myl2a (Myosin regulatory light chain 2a) in Danio rerio

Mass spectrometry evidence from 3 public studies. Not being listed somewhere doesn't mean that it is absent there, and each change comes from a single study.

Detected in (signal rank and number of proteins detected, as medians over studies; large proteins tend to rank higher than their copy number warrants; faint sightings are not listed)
embryo	rank 1000 of 7700 (1 study)
larva	rank 2100 of 6000 (1 study)
eye	rank 1800 of 2700 (1 study)